**BT_4638 DUF47 domain-containing protein, Bacteroides thetaiotaomicron [Q89YU3]**

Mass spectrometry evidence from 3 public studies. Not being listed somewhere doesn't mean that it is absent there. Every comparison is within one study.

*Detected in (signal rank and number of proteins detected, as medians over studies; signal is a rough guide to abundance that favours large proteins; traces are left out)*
cultured cells | #1400 of 2200 (1 study)
cultured cells (Bacteroides thetaiotaomicron with Agathobacter rectalis) | #1400 of 2000 (1 study)

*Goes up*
egg-white protein vs yeast protein as sole carbon source [Bacteroides thetaiotaomicron VPI-5482 cultures in minimal medium]: 3.6-fold (n=4)